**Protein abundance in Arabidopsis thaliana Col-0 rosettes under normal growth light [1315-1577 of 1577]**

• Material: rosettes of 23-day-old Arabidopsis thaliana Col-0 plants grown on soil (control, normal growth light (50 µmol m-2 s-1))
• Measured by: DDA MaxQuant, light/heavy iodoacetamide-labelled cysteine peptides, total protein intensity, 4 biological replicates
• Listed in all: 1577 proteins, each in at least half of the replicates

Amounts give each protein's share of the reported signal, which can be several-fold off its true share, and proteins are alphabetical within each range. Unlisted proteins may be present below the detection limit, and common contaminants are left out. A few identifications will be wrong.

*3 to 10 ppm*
gene	description
ABCB19	ABC transporter B family member 19
ACA2	Calcium-transporting ATPase 2, plasma membrane-type
AGAL1	Alpha-galactosidase 1
AGO1	Protein argonaute 1
AGO4	Protein argonaute 4
AGT2	Alanine--glyoxylate aminotransferase 2 homolog 1, mitochondrial
AHP2	Histidine-containing phosphotransfer protein 2
AIM1	Peroxisomal fatty acid beta-oxidation multifunctional protein AIM1
AP4M	AP-4 complex subunit mu
ARA1	L-arabinokinase
ASPG1	Protein ASPARTIC PROTEASE IN GUARD CELL 1
At1g01800	AT1G01800 protein
At1g04850	F13M7.16 protein
At1g07080	At1g07080/F10K1_15
At1g07440	Tropinone reductase homolog At1g07440
At1g09640	Probable elongation factor 1-gamma 1
At1g50380	Prolyl endopeptidase
At1g55090	Glutamine-dependent NAD(+) synthetase
At1g56190	Phosphoglycerate kinase 2, chloroplastic
At1g63660	GMP synthase [glutamine-hydrolyzing]
At1g79990	Coatomer subunit beta'-1
At2g20760	Clathrin light chain 1
At2g25970	F17H15.1/F17H15.1
At2g34040	Apoptosis inhibitory protein 5 (API5)
At2g41950	At2g41950/T6D20.26
At3g02760	Histidine--tRNA ligase, cytoplasmic
At3g46100	Histidine--tRNA ligase, chloroplastic/mitochondrial
At3g54440	beta-galactosidase
At3g57890	TBCC domain-containing protein 1
At4g17830	Acetylornithine deacetylase
At4g29480	AT4g29480/F17A13_300
At4g31790	Probable diphthine methyl ester synthase
At4g37550	Acetamidase/Formamidase family protein
At4g38220	Aminoacylase-1
At4g39680	SAP domain-containing protein
At5g05360	Uncharacterized protein
At5g08570	Pyruvate kinase
At5g43745	Putative ion channel POLLUX-like 2
At5g63680	Pyruvate kinase
BAG7	BAG family molecular chaperone regulator 7
BFRUCT4	Acid beta-fructofuranosidase 4, vacuolar
BOLA4	Protein BOLA4, chloroplastic/mitochondrial
BSL2	Serine/threonine-protein phosphatase BSL2
C7A10.830	Alpha/beta-Hydrolases superfamily protein
CAO	Signal recognition particle 43 kDa protein, chloroplastic
CAP1	Cyclase-associated protein 1
CBSCBS2	SNF1-related protein kinase regulatory subunit gamma-1-like
CBSX2	CBS domain-containing protein CBSX2, chloroplastic
CESA6/CESA5/CESA2	Cellulose synthase A catalytic subunit 6 [UDP-forming]
CLB	Calcium-dependent lipid-binding protein
CML27	Probable calcium-binding protein CML27
COX2	Cytochrome c oxidase subunit 2
CPK21	Calcium-dependent protein kinase 21
CPK5	Calcium-dependent protein kinase 5
CRP1	Pentatricopeptide repeat-containing protein At5g42310, chloroplastic
CUL4	Cullin-4
CYP37	Peptidyl-prolyl cis-trans isomerase CYP37, chloroplastic
CYP71	Peptidyl-prolyl cis-trans isomerase CYP71
CYP73A5	Trans-cinnamate 4-monooxygenase
CYP83B1	Cytochrome P450 83B1
CYTB5-D	Cytochrome B5 isoform D
D2HGDH	D-2-hydroxyglutarate dehydrogenase, mitochondrial
DEK2	DEK domain-containing chromatin-associated protein 2
E1 ALPHA	Pyruvate dehydrogenase E1 component subunit alpha-1, mitochondrial
ECR1	NEDD8-activating enzyme E1 catalytic subunit
EIF2A	Eukaryotic translation initiation factor 2 subunit alpha
EMB1027	Arginine--tRNA ligase, chloroplastic/mitochondrial
EMB2360	Glutathione reductase, chloroplastic
emb2742	CTP synthase
ERD14	Dehydrin ERD14
F12E4_190	
F17A17.1	Putative ribulose-1,5-bisphosphate carboxylase/oxygenase small subunit N-methyltransferase I
F22O6_120	At3g52500
FER4	Ferritin-4, chloroplastic
FLN2	Fructokinase-like 2, chloroplastic
FMOGS-OX3	Flavin-containing monooxygenase FMO GS-OX3
G6PD1	Glucose-6-phosphate 1-dehydrogenase 1, chloroplastic
GAL1	Galactokinase
GRF4	14-3-3-like protein GF14 phi
HEXO3	Beta-hexosaminidase 3
HISN6B/HISN6A	Histidinol-phosphate aminotransferase 2, chloroplastic
HLB1	Protein HLB1
HOP1	Hsp70-Hsp90 organizing protein 1
HOP2	Hsp70-Hsp90 organizing protein 2
HSP70-9	Heat shock 70 kDa protein 9, mitochondrial
IBI1	Aspartate--tRNA ligase 2, cytoplasmic
IGMT4/IGMT1	Indole glucosinolate O-methyltransferase 4
JAL22	Jacalin-related lectin 22
LHCA3	Photosystem I chlorophyll a/b-binding protein 3-1, chloroplastic
LTO1	Thiol-disulfide oxidoreductase LTO1
MGD1	Monogalactosyldiacylglycerol synthase 1, chloroplastic
MIRO1	Mitochondrial Rho GTPase 1
MJC20.20	Dbj|BAA84809.1
MOR1	Protein MOR1
MQJ2.6	Cinnamoyl-CoA reductase-like protein
MRO11.7	GPI-anchored adhesin-like protein
MRSA2	Peptide methionine sulfoxide reductase A2
MXC17.8	AT5g24690/MXC17_8
NOP2A	25S rRNA (cytosine-C(5))-methyltransferase NOP2A
NRPB2	DNA-directed RNA polymerase II subunit 2
P23-1	Co-chaperone protein p23-1
PATROL1	Protein unc-13 homolog
PBD2	Proteasome subunit beta type-2-B
PDS5A	Sister chromatid cohesion protein PDS5 homolog A
PERK1	Proline-rich receptor-like protein kinase PERK1
PGL3	6-phosphogluconolactonase 3, chloroplastic
PHOT2	Phototropin-2
PLP3B	Thioredoxin domain-containing protein PLP3B
PNSB5	Photosynthetic NDH subunit of subcomplex B 5, chloroplastic
PPH1	Protein phosphatase 2C 57
PRMT13	Probable histone-arginine methyltransferase 1.3
PRMT14	Probable histone-arginine methyltransferase 1.4
PSA3	Photosystem I assembly factor PSA3, chloroplastic
PSBP1	Oxygen-evolving enhancer protein 2-1, chloroplastic
PTAC6	PLASTID TRANSCRIPTIONALLY ACTIVE protein 6, chloroplastic
PU1	Pullulanase 1, chloroplastic
RABA1B	Ras-related protein RABA1b
REC3	Protein REDUCED CHLOROPLAST COVERAGE 3
RH22	DEAD-box ATP-dependent RNA helicase 22
RH38	DEAD-box ATP-dependent RNA helicase 38
RH50	DEAD-box ATP-dependent RNA helicase 50
rpl14	Large ribosomal subunit protein uL14c
RPL31	Large ribosomal subunit protein bL31c
RPL6	Large ribosomal subunit protein uL6c
RPL9	Large ribosomal subunit protein bL9c
RPN1B	26S proteasome non-ATPase regulatory subunit 2 homolog B
RPN2	Dolichyl-diphosphooligosaccharide--protein glycosyltransferase subunit 2
RPS18A	Small ribosomal subunit protein uS13z/uS13y/uS13x
RPS3AB	Small ribosomal subunit protein eS1y
SAE2	SUMO-activating enzyme subunit 2
SAP130B/SAP130A	Spliceosome-associated protein 130 B
SAP2	Eukaryotic aspartyl protease family protein
SAR1B	Small COPII coat GTPase SAR1B
SBT1.8	Subtilisin-like protease SBT1.8
SEC23B	Protein transport protein SEC23 B
SEC5A	Exocyst complex component SEC5A
SEOA	Protein SIEVE ELEMENT OCCLUSION A
SGT1A	Protein SGT1 homolog A
SKD1	Protein SUPPRESSOR OF K(+) TRANSPORT GROWTH DEFECT 1
SOX	Sulfite oxidase
SPR1	Protein SPIRAL1
SR34	Serine/arginine-rich-splicing factor SR34
SUFE1	SufE-like protein 1, chloroplastic/mitochondrial
SUS1	Sucrose synthase 1
SYP121	Syntaxin-121
T12C14_60	Carbohydrate-binding-like fold
TOL9	TOM1-like protein 9
TPS7	Probable alpha,alpha-trehalose-phosphate synthase [UDP-forming] 7
TSB1	Tryptophan synthase beta chain 1, chloroplastic
UGD4	UDP-glucose 6-dehydrogenase 4
UGT80A2	Sterol 3-beta-glucosyltransferase UGT80A2
UPL2	E3 ubiquitin-protein ligase UPL2
VHA-c5/VHA-c3/VHA-c1/…	V-type proton ATPase subunit c5
ycf2-A	Protein Ycf2
YLMG1-1	YlmG homolog protein 1-1, chloroplastic

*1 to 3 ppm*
symbol	description
ACBP6	Acyl-CoA-binding domain-containing protein 6
ACT11	Actin-11
ACX1	Peroxisomal acyl-coenzyme A oxidase 1
ADT2	Arogenate dehydratase/prephenate dehydratase 2, chloroplastic
AKR4C8	Aldo-keto reductase family 4 member C8
AOC2	Allene oxide cyclase 2, chloroplastic
APUM2/APUM1	Pumilio homolog 2
At1g10490/At3g57940	RNA cytidine acetyltransferase 1
At1g19130	RmlC-like jelly roll fold protein
At1g28350	Tyrosine--tRNA ligase 2, cytoplasmic
At1g29350	RNA polymerase II degradation factor-like protein (DUF1296)
At1g31730	AP-4 complex subunit epsilon
At1g60990	Putative transferase At1g60990, chloroplastic
At1g76140	Prolyl endopeptidase
At2g19870	rRNA methyltransferase 1, mitochondrial
At2g36580	Pyruvate kinase
At2g44310	Calcium-binding EF-hand family protein
At3g01660	At3g01660
At3g07640	At3g07640
At3g20820	Leucine-rich repeat (LRR) family protein
At3g60450	Phosphoglycerate mutase family protein
At4g21110	AT4g21110/F7J7_50
At5g20160	Ribosomal protein L7Ae/L30e/S12e/Gadd45 family protein
At5g23250	Succinate--CoA ligase [ADP-forming] subunit alpha-2, mitochondrial
At5g47890	NADH dehydrogenase [ubiquinone] 1 alpha subcomplex subunit 2
At5g64816	Uncharacterized protein At5g64816
At5g66720	Probable protein phosphatase 2C 80
BGAL1	Beta-galactosidase 1
CCP1	AT2G34560 protein
CHI1	Chalcone--flavanone isomerase 1
COX5B-1	Cytochrome c oxidase subunit 5b-1, mitochondrial
CSN4	COP9 signalosome complex subunit 4
CYP71B7	Cytochrome P450 71B7
DEK3	DEK domain-containing chromatin-associated protein 3
DPE1	4-alpha-glucanotransferase DPE1, chloroplastic/amyloplastic
DYW7	Pentatricopeptide repeat-containing protein At1g19720
ECI2	Enoyl-CoA delta isomerase 2, peroxisomal
EIF(ISO)4G2	Eukaryotic translation initiation factor isoform 4G-2
EIF4A1	Eukaryotic initiation factor 4A-1
FAD6	Omega-6 fatty acid desaturase, chloroplastic
FIS1A	Mitochondrial fission 1 protein A
GER3	Germin-like protein subfamily 3 member 3
GLUTRBP	Glutamyl-tRNA reductase-binding protein, chloroplastic
GPP2	(DL)-glycerol-3-phosphatase 2
GRV2	DnaJ homolog subfamily C GRV2
HIPL1	HIPL1 protein
M3E9.200	Antitermination NusB domain-containing protein
MAH20.14	Calcium-binding EF hand family protein
MJK13.14	AT3g15480/MJK13_14
MPK6	Mitogen-activated protein kinase 6
MTV1	Protein MODIFIED TRANSPORT TO THE VACUOLE 1
ND5	NADH-ubiquinone oxidoreductase chain 5
NOT1	Transcription regulator
PDS5C	Sister chromatid cohesion protein PDS5 homolog C
PER42	Peroxidase 42
PKP3	Plastidial pyruvate kinase 3, chloroplastic
PMDH1	Malate dehydrogenase 1, peroxisomal
PP2A1/PP2A2	Serine/threonine-protein phosphatase PP2A-1 catalytic subunit
PRMT3	Probable protein arginine N-methyltransferase 3
PUR2	Phosphoribosylamine--glycine ligase, chloroplastic
RABG3B	Ras-related protein RABG3b
RAP	RAP domain-containing protein, chloroplastic
RAR1	Cysteine and histidine-rich domain-containing protein RAR1
RFC3	Protein REGULATOR OF FATTY ACID COMPOSITION 3, chloroplastic
RGTA1	Geranylgeranyl transferase type-2 subunit alpha 1
RH26	DEAD-box ATP-dependent RNA helicase 26
SCYL2B	SCY1-like protein 2 B
SDP6	Glycerol-3-phosphate dehydrogenase SDP6, mitochondrial
SPDSYN2	Spermidine synthase 2
TASH3	SH3 domain-containing protein
TPC1	Two pore calcium channel protein 1
TPLATE	Protein TPLATE
U2AF35A	Splicing factor U2af small subunit A
UGT74D1	UDP-glycosyltransferase 74D1
UVR8	Ultraviolet-B receptor UVR8
VPS18	Vacuolar sorting protein 18
VTE1	Tocopherol cyclase, chloroplastic
WHY1	Single-stranded DNA-binding protein WHY1, chloroplastic
XTH7	Probable xyloglucan endotransglucosylase/hydrolase protein 7

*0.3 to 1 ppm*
gene	protein
At1g75560	DNA-binding protein
At4g24090	At4g24090
CDKA-1	Cyclin-dependent kinase A-1
CRWN4	Protein CROWDED NUCLEI 4
CYP86A2	Cytochrome P450 86A2
EMB2001	GTP-binding protein At2g22870
FKBP12	Peptidyl-prolyl cis-trans isomerase FKBP12
FTIP4/FTIP3	FT-interacting protein 4
H2B/At3g46030	Histone H2B.6
ISA3	Isoamylase 3, chloroplastic
MLP328/MLP329	MLP-like protein 328
MXF12.90	Acyltransferase-like protein
NFS2	Cysteine desulfurase 1, chloroplastic
NFYB2	Nuclear transcription factor Y subunit B-2
PAO	Pheophorbide a oxygenase, chloroplastic
PGL5	Probable 6-phosphogluconolactonase 5
RPL36AA	Large ribosomal subunit protein eL42z/eL42y
RPS17	Small ribosomal subunit protein uS17c
SCPL49	Serine carboxypeptidase-like 49
SYT1	Synaptotagmin-1
USP	UDP-sugar pyrophosphorylase
XPO1	Protein EXPORTIN 1A

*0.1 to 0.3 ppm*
gene name	protein
At2g28790	Pathogenesis-related thaumatin superfamily protein
GDH2	Glutamate dehydrogenase 2
IMB4	ARM repeat superfamily protein
ISTL1	Regulator of Vps4 activity in the MVB pathway protein
LESV	Protein LIKE EARLY STARVATION, chloroplastic
NRP1	Nodulin-related protein 1
SWI3C	SWI/SNF complex subunit SWI3C